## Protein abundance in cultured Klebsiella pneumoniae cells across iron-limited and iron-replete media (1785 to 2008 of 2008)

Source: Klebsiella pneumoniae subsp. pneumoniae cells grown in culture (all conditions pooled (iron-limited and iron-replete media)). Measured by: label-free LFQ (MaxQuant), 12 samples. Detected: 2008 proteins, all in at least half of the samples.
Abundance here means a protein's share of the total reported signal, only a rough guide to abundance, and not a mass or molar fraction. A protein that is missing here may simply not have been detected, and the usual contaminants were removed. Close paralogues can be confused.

Inner membrane protein YqjK (yqjK): 11 ppm, detected in 10 of 12; DNA-3-methyladenine glycosylase I (tag): 11 ppm, detected in 10 of 12; Psp operon transcriptional activator (pspF): 11 ppm, detected in 10 of 12; Ribose-5-phosphate isomerase B (KPN_02400): 11 ppm; Flap endonuclease Xni (xni): 11 ppm; LPS-assembly lipoprotein LptM (KPN_04307): 11 ppm, detected in 10 of 12; Helix-turn-helix protein (KPN_04672): 11 ppm, detected in 10 of 12; Adenylate cyclase (cyaA): 11 ppm, detected in 8 of 12; Elongation factor P--(R)-beta-lysine ligase (epmA): 11 ppm; Protein TonB (tonB): 11 ppm; Ethanolamine utilization protein (eutE): 11 ppm, detected in 9 of 12; Short chain dehydrogenase (KPN_03412): 11 ppm, detected in 10 of 12; Solute-binding protein family 3/N-terminal domain-containing protein (KPN_01829): 11 ppm; Alpha helix protein (yjbB): 11 ppm; Dihydroxyacetone kinase, C-terminal domain (dhaL): 11 ppm, detected in 8 of 12; DUF484 domain-containing protein (yigA): 11 ppm, detected in 11 of 12; Coenzyme Q-binding protein COQ10 START domain-containing protein (yfjG): 11 ppm, detected in 11 of 12.
Transcriptional regulator (KPN_02971): 11 ppm, detected in 10 of 12; DNA polymerase III subunit chi (holC): 11 ppm, detected in 10 of 12; Sensory histidine kinase/phosphatase NtrB (glnL): 11 ppm; DUF488 domain-containing protein (yeaO): 11 ppm; Transcriptional regulator, sorC family (KPN_02544): 11 ppm; Non-specific ribonucleoside hydrolase RihC (rihC): 11 ppm, detected in 10 of 12; 2-succinyl-5-enolpyruvyl-6-hydroxy-3-cyclohexene-1-carboxylate synthase (menD): 11 ppm, detected in 9 of 12; Sulfate transporter CysZ (cysZ): 11 ppm; Ferrioxamine receptor (KPN_02304): 11 ppm, detected in 9 of 12; Lipopolysaccharide heptosyltransferase 1 (waaC): 11 ppm; ATP-dependent Clp protease adapter protein ClpS (clpS): 11 ppm, detected in 10 of 12; YetF C-terminal domain-containing protein (ycaP): 11 ppm; Pyruvate decarboxylase (KPN_02740): 11 ppm; YjbQ family protein (yjbQ): 10 ppm; 6-phospho-beta-glucosidase A (bglA): 10 ppm, detected in 11 of 12; Regulator (TetR/AcrR family) (ycfQ): 10 ppm, detected in 9 of 12; Molybdopterin synthase catalytic subunit (moaE): 10 ppm.
Inner membrane protein YccF (yccF): 10 ppm; Hemolysin expression-modulating protein Hha (hha): 10 ppm, detected in 11 of 12; Formamidopyrimidine-DNA glycosylase (mutM): 10 ppm, detected in 10 of 12; Oxidoreductase (ybbP): 10 ppm; Probable 4-deoxy-4-formamido-L-arabinose-phosphoundecaprenol deformylase ArnD (arnD): 10 ppm; Probable peptidoglycan glycosyltransferase FtsW (ftsW): 10 ppm; 4-carboxymuconolactone decarboxylase (KPN_01543): 10 ppm; Anhydro-N-acetylmuramic acid kinase (anmK): 10 ppm, detected in 10 of 12; Glycerate kinase I (garK): 10 ppm, detected in 7 of 12; Protein TusC (tusC): 10 ppm, detected in 9 of 12; Molybdopterin-synthase adenylyltransferase (moeB): 9.9 ppm; Oxidoreductase molybdopterin-binding domain-containing protein (KPN_02456): 9.8 ppm, detected in 10 of 12; Formate hydrogen-lyase transcriptional activator (fhlA): 9.7 ppm, detected in 11 of 12; High-affinity zinc uptake system ATP-binding protein (znuC): 9.7 ppm, detected in 11 of 12; P-type Zn(2+) transporter (zntA): 9.7 ppm, detected in 11 of 12; Regulator of gluconate (Gnt) operon (KPN_02545): 9.7 ppm; YbaK/aminoacyl-tRNA synthetase-associated domain-containing protein (KPN_04819): 9.6 ppm, detected in 8 of 12.
Hydrolase (KPN_01920): 9.6 ppm, detected in 9 of 12; Ferrous iron transport protein A (feoA): 9.5 ppm; Transcriptional regulator (KPN_04733): 9.5 ppm, detected in 10 of 12; Carboxymuconolactone decarboxylase-like domain-containing protein (KPN_01859): 9.4 ppm; Uncharacterized protein (KPN_03172): 9.3 ppm, detected in 11 of 12; ARAC-type regulatory protein (yijO): 9.3 ppm, detected in 11 of 12; Phospho-beta-glucosidase B cryptic (KPN_03069): 9.3 ppm, detected in 9 of 12; DUF2559 family protein (yhfG): 9.3 ppm, detected in 11 of 12; Regulatory protein, gntR family (KPN_03642): 9.3 ppm, detected in 8 of 12; Acetyltransferase (KPN_02284): 9.3 ppm, detected in 9 of 12; ATP-binding protein of glutamate/aspartate transport system (gltL): 9.2 ppm, detected in 10 of 12; Protein yciN (yciN): 9.1 ppm, detected in 8 of 12; RecBCD enzyme subunit RecC (recC): 9 ppm, detected in 11 of 12; 4-hydroxyphenylacetate catabolism (hpaG): 9 ppm, detected in 7 of 12; Altronate oxidoreductase (uxaB): 9 ppm; Succinate dehydrogenase iron-sulfur subunit (frdB): 8.9 ppm, detected in 8 of 12; Enzyme (KPN_02355): 8.9 ppm, detected in 8 of 12.
Deoxyribodipyrimidine photo-lyase (phrB): 8.9 ppm; Uncharacterized protein (yhjR): 8.9 ppm; Glutathione import ATP-binding protein GsiA (KPN_00578): 8.9 ppm, detected in 7 of 12; YbaK/aminoacyl-tRNA synthetase-associated domain-containing protein (yeaK): 8.8 ppm, detected in 11 of 12; YacC family pilotin-like protein (yacC): 8.8 ppm, detected in 11 of 12; Hypothetical lipoprotein (yajI): 8.8 ppm, detected in 7 of 12; Oligopeptide transporter ATP-binding component (oppD): 8.7 ppm, detected in 10 of 12; Bacterial regulatory protein, Tet (KPN_02131): 8.7 ppm, detected in 9 of 12; Putative gluconeogenesis factor (ybhK): 8.6 ppm, detected in 9 of 12; Ribosomal RNA small subunit methyltransferase J (rsmJ): 8.6 ppm, detected in 11 of 12; Cytoplasmic protein (yheV): 8.5 ppm, detected in 10 of 12; Glycosyltransferase (wabH): 8.5 ppm, detected in 10 of 12; Hydroxamate-dependent iron transport protein (ABC superfamily, peri_bind) (fhuD): 8.5 ppm, detected in 7 of 12; Sel1 repeat family protein (yjcO): 8.5 ppm; Oxidoreductase (KPN_01756): 8.5 ppm, detected in 10 of 12; Polymyxin resistance protein B (pmrD): 8.5 ppm, detected in 7 of 12; Phosphosugar isomerases (KPN_00547): 8.4 ppm, detected in 7 of 12.
Transcription elongation factor GreB (greB): 8.4 ppm, detected in 11 of 12; Glutamate/aspartate import permease protein GltJ (gltJ): 8.3 ppm, detected in 7 of 12; 4-hydroxybenzoyl-CoA thioesterase (ybaW): 8.3 ppm, detected in 10 of 12; ATP-binding component of a transport system (yejF): 8.2 ppm; Nuclease SbcCD subunit D (sbcD): 8.2 ppm, detected in 11 of 12; L-lysine 2,3-aminomutase (yjeK): 8.2 ppm, detected in 10 of 12; Response regulator in two-component regulatory system with CusS, regulation of copper resistance (KPN_04740): 8.2 ppm, detected in 11 of 12; Uncharacterized protein YciY (KPN_02189): 8.1 ppm, detected in 11 of 12; Serine-pyruvate aminotransferase/archaeal aspartate aminotransferase (KPN_01762): 8 ppm, detected in 10 of 12; 4-methyl-5(Beta-hydroxyethyl)-thiazole monophosphate biosynthesis enzyme (Thiamine biosynthesis) (thiJ): 8 ppm, detected in 6 of 12; Dipeptide transport protein (ABC superfamily, atp_bind) (dppF): 7.8 ppm, detected in 9 of 12; YtfJ family protein (ytfJ): 7.8 ppm, detected in 11 of 12; Transmembrane protein (yjiN): 7.8 ppm, detected in 10 of 12; Cytosine-specific methyltransferase (dcm): 7.8 ppm; Dicarboxylate transport protein (DcuC family) (dcuC): 7.8 ppm, detected in 11 of 12; Multidrug resistance-like ATP-binding protein MdlA (mdlA): 7.7 ppm; Xylulose kinase (xylB): 7.7 ppm, detected in 11 of 12.
DUF1198 domain-containing protein (yicN): 7.7 ppm, detected in 8 of 12; Oligopeptide transport protein (ABC superfamily, peri_bind) (yejA): 7.6 ppm, detected in 10 of 12; Phenylacetate-coenzyme A ligase (paaK): 7.5 ppm, detected in 8 of 12; DUF1425 domain-containing protein (ycfL): 7.5 ppm, detected in 10 of 12; Vancomycin sensitivity (sanA): 7.5 ppm, detected in 9 of 12; Glycine cleavage system transcriptional activator (gcvA): 7.5 ppm, detected in 11 of 12; CTP pyrophosphohydrolase (nudG): 7.5 ppm, detected in 9 of 12; Bacterial regulatory protein, GntR (KPN_03826): 7.4 ppm, detected in 11 of 12; Fatty acid oxidation complex subunit alpha (fadB): 7.4 ppm, detected in 9 of 12; tRNA-dihydrouridine synthase (yhdG): 7.3 ppm, detected in 11 of 12; YdeA protein (KPN_pKPN3p05916): 7.3 ppm, detected in 7 of 12; Fumarate reductase subunit C (frdC): 7.2 ppm, detected in 10 of 12; Bacterial regulatory protein, MerR (KPN_00783): 7.2 ppm, detected in 9 of 12; Regulator of ethanolamine utilization (eutQ): 7.2 ppm, detected in 6 of 12; 4-oxalocrotonate tautomerase (KPN_02461): 7.1 ppm, detected in 9 of 12; Secretion protein HlyD (KPN_03297): 7.1 ppm, detected in 8 of 12; K(+)/H(+) antiporter NhaP2 (nhaP2): 7 ppm, detected in 10 of 12.
Carboxysome structural protein, ethanolamine utilization (eutL): 7 ppm, detected in 8 of 12; Ferrous iron transport protein B (feoB): 7 ppm, detected in 11 of 12; SOS regulon DNA damage-inducible protein (yebG): 6.8 ppm, detected in 11 of 12; Smr domain-containing protein (ydaL): 6.8 ppm, detected in 7 of 12; DNA replication terminus site-binding protein (tus): 6.8 ppm, detected in 9 of 12; Transcriptional regulator, LysR family (KPN_04467): 6.8 ppm, detected in 8 of 12; Tetrapyrrole methylase domain-containing protein (cbiF): 6.7 ppm, detected in 8 of 12; DNA primase (dnaG): 6.7 ppm, detected in 8 of 12; Cobalamin biosynthesis precorrin-8X methylmutase CobH/CbiC domain-containing protein (cbiC): 6.6 ppm, detected in 10 of 12; Ribonuclease H (rnhA): 6.6 ppm, detected in 11 of 12; UPF0178 protein KPN78578_03210 (KPN78578_03210): 6.6 ppm, detected in 7 of 12; Transcription modulator YdgT (ydgT): 6.6 ppm, detected in 9 of 12; Opacity-associated protein A-like N-terminal domain-containing protein (ytfB): 6.5 ppm, detected in 8 of 12; Na(+)-translocating NADH-quinone reductase subunit F (nqrF): 6.5 ppm, detected in 11 of 12; Inner membrane protein (ylaC): 6.4 ppm, detected in 9 of 12; HTH-type transcriptional regulator HexR (yebK): 6.3 ppm, detected in 9 of 12; Multidrug resistance protein MdtK (mdtK): 6.2 ppm, detected in 6 of 12.
5-formyltetrahydrofolate cyclo-ligase (ygfA): 6.2 ppm, detected in 10 of 12; Phospho-beta-glucosidase (KPN_02577): 6.1 ppm, detected in 8 of 12; Endonuclease 8 (nei): 6.1 ppm, detected in 9 of 12; NADH dehydrogenase transcriptional regulator, LysR family modulates SprE(RssB) activity (lrhA): 6 ppm, detected in 9 of 12; 2-dehydro-3-deoxy-D-gluconate 5-dehydrogenase (kduD): 5.9 ppm, detected in 9 of 12; Glycoside hydrolase, family 4 (KPN_04085): 5.9 ppm, detected in 9 of 12; Regulatory protein AsnC (asnC): 5.8 ppm, detected in 8 of 12; Cytoplasmic glycerophosphodiester phosphodiesterase (ugpQ): 5.8 ppm, detected in 7 of 12; DNA-3-methyladenine glycosylase II (alkA): 5.7 ppm, detected in 8 of 12; HTH-type transcriptional regulator TreR (treR): 5.7 ppm, detected in 6 of 12; Cell division protein (yhjQ): 5.6 ppm, detected in 8 of 12; Periplasmic protein (KPN_03534): 5.6 ppm, detected in 8 of 12; Inositol monophosphatase (KPN_04453): 5.6 ppm, detected in 8 of 12; Glutathione transport system permease protein GsiD (yliD): 5.5 ppm, detected in 8 of 12; tRNA 5-methylaminomethyl-2-thiouridine biosynthesis bifunctional protein MnmC (mnmC): 5.5 ppm, detected in 8 of 12; Aminodeoxychorismate synthase component 2 (pabA): 5.4 ppm, detected in 9 of 12; DUF2756 family protein (yhhA): 5.4 ppm, detected in 7 of 12.
JmjC domain-containing protein (KPN_04743): 5.3 ppm, detected in 7 of 12; Ubiquinone biosynthesis accessory factor UbiT (yhbT): 5.3 ppm, detected in 6 of 12; 2,3-dihydroxybenzoate-AMP ligase (entE): 5.3 ppm, detected in 8 of 12; Transcriptional regulatory protein (dcuR): 5.2 ppm, detected in 7 of 12; Endonuclease III (nth): 5.2 ppm, detected in 8 of 12; ATP-binding protein of oligopeptide ABC transport system (oppF): 5.1 ppm, detected in 9 of 12; Monooxygenase (KPN_01858): 5.1 ppm, detected in 7 of 12; Replication restart protein PriA (priA): 5 ppm, detected in 9 of 12; threonine-phosphate decarboxylase (cobD): 4.9 ppm, detected in 10 of 12; Periplasmic binding protein/LacI transcriptional regulator (KPN_01748): 4.9 ppm, detected in 8 of 12; Amino acid transport protein (ABC superfamily, membrane) (yhdY): 4.8 ppm, detected in 8 of 12; N(4)-acetylcytidine amidohydrolase (KPN78578_32640): 4.8 ppm, detected in 6 of 12; Oxygen-dependent coproporphyrinogen-III oxidase (hemF): 4.6 ppm, detected in 10 of 12; Bacterial extracellular solute-binding protein, family 3 (KPN_00524): 4.5 ppm, detected in 9 of 12; histidine kinase (KPN_00892): 4.5 ppm, detected in 8 of 12; Hydrolase (yqiA): 4.5 ppm, detected in 6 of 12; YejG protein (yejG): 4.5 ppm, detected in 8 of 12.
Sugar isomerase (KPN_01767): 4.4 ppm, detected in 9 of 12; D-alanyl-D-alanine endopeptidase penicillin-binding proteins 7 and 8 (pbpG): 4.4 ppm, detected in 9 of 12; Sugar phosphate isomerase/epimerase (KPN_03912): 4.4 ppm, detected in 6 of 12; Phospholipase/carboxylesterase/thioesterase domain-containing protein (ypfH): 4.3 ppm, detected in 6 of 12; Lipoprotein YgdI/YgdR-like SH3-like domain-containing protein (KPN_01907): 4.3 ppm, detected in 7 of 12; Ribosome modulation factor (rmf): 4.3 ppm, detected in 6 of 12; Response regulator in two-component regulatory system with BasS (OmpR family) (KPN_00807): 4.3 ppm, detected in 6 of 12; Putative transport protein KPN78578_08530 (KPN78578_08530): 4.2 ppm, detected in 11 of 12; Enzyme (KPN_03299): 4.2 ppm, detected in 9 of 12; Regulator for leucine (Or lrp) regulon and high-affinity branched-chain amino acid transport system (KPN_02209): 4.1 ppm, detected in 7 of 12; Glutamyl-Q tRNA(Asp) synthetase (gluQ): 4.1 ppm, detected in 7 of 12; 50S ribosomal protein L21 (KPN_04033): 4.1 ppm, detected in 6 of 12; Porin (KPN_04773): 4 ppm, detected in 6 of 12; Transmembrane protein (yegH): 3.9 ppm, detected in 7 of 12; Protein Smg (smg): 3.9 ppm, detected in 6 of 12; Transcriptional regulatory protein (KPN_00053): 3.9 ppm, detected in 7 of 12; Tyrosine recombinase XerD (xerD): 3.9 ppm, detected in 9 of 12.
Nucleotidase (yjjG): 3.9 ppm, detected in 7 of 12; NAD-dependent aldehyde dehydrogenases (KPN_01919): 3.9 ppm, detected in 7 of 12; Phage shock protein: activates phage shock-protein expression (pspC): 3.8 ppm, detected in 6 of 12; Bacterial regulatory protein, MarR (KPN_01851): 3.7 ppm, detected in 9 of 12; nitrate reductase (quinone) (narI): 3.6 ppm, detected in 7 of 12; Zinc-containing alcohol dehydrogenase superfamily (KPN_01945): 3.5 ppm, detected in 8 of 12; S-adenosylmethionine-dependent methyltransferase (KPN_03088): 3.4 ppm, detected in 6 of 12; Iron transporter: fur regulated (sitA): 3.3 ppm, detected in 7 of 12; Proton/glutamate-aspartate symporter (gltP): 3.3 ppm, detected in 6 of 12; Nicotinamidase (pncA): 3.3 ppm, detected in 7 of 12; Protease II (ptrB): 3.2 ppm, detected in 7 of 12; Transcriptional regulator (KPN_03148): 3.2 ppm, detected in 7 of 12; DNA-binding dual transcriptional regulator OmpR (KPN_01807): 3.2 ppm, detected in 6 of 12; Regulator for gut (Srl), glucitol operon (srlR): 3.2 ppm, detected in 7 of 12; Hypothetical transcriptional regulator (ydhM): 3.2 ppm, detected in 7 of 12; Macrodomain Ter protein (matP): 3.1 ppm, detected in 7 of 12; Tetraacyldisaccharide 4'-kinase (lpxK): 3.1 ppm, detected in 7 of 12.
DNA polymerase III subunit epsilon (dnaQ): 3.1 ppm, detected in 6 of 12; ATP-dependent serine activating enzyme (entF): 3 ppm, detected in 9 of 12; Sirohydrochlorin cobaltochelatase (cbiK): 3 ppm, detected in 8 of 12; Thioredoxin (trxC): 2.9 ppm, detected in 6 of 12; Alpha helix protein (yfhG): 2.8 ppm, detected in 6 of 12; tRNA 2-selenouridine synthase (ybbB): 2.8 ppm, detected in 7 of 12; Exodeoxyribonuclease X (exoX): 2.7 ppm, detected in 7 of 12; Bacterial regulatory protein, LysR (KPN_02112): 2.7 ppm, detected in 6 of 12; Uncharacterized protein YbhP (ybhP): 2.6 ppm, detected in 7 of 12; Regulatory protein, GntR (KPN_03248): 2.6 ppm, detected in 6 of 12; 23S rRNA m1G745 methyltransferase (rrmA): 2.6 ppm, detected in 7 of 12; Transcriptional regulator (LysR family) (KPN_01318): 2.5 ppm, detected in 8 of 12; DNA-binding transcriptional activator DecR (ybaO): 2.5 ppm, detected in 6 of 12; ATP-binding component of hydroxymate-dependent iron transport (fhuC): 2.4 ppm, detected in 6 of 12; Histidine utilization repressor (hutC): 2.3 ppm, detected in 6 of 12; PF03932 family protein CutC (cutC): 2.3 ppm, detected in 8 of 12; Oligopeptide transport system permease protein OppB (oppB): 2.2 ppm, detected in 6 of 12.
Diacylglycerol kinase (dgkA): 1.9 ppm, detected in 6 of 12; Probable 6-phospho-beta-glucosidase (KPN_01682): 1.5 ppm, detected in 6 of 12; Thiamine transport system permease protein ThiP (thiP): 1.1 ppm, detected in 6 of 12.